## Plasmodium falciparum Calcium-dependent protein kinase 1 (CDPK1) [P62344]

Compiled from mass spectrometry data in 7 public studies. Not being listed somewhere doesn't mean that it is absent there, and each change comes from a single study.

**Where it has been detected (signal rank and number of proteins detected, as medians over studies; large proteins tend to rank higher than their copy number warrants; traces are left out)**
stage V gametocytes	no. 280 of 2300 (1 study)
gametocytes	no. 470 of 3300 (2 studies, 350 to 580)
ookinetes	no. 320 of 1400 (1 study)
asexual blood stage (Plasmodium falciparum with Homo sapiens)	no. 760 of 5900 (1 study)
cultured cells	no. 680 of 3800 (2 studies, 650 to 720)

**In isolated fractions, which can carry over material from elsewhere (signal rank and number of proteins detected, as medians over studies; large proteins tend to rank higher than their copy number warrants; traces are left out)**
gametocytes, 25-35% sucrose fraction	no. 150 of 1600 (1 study)
gametocytes, 35-45% sucrose fraction	no. 410 of 1700 (1 study)
gametocytes, 45-60% sucrose fraction	no. 470 of 1700 (1 study)

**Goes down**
Plasmodium falciparum IGP2 gametocytes in cultured human red blood cells; DPL deletion vs wild type, day 9: 1.9-fold (n=4)
Plasmodium falciparum IGP2 gametocytes in cultured human red blood cells; DPL deletion vs wild type, day 12: 1.7-fold (n=4)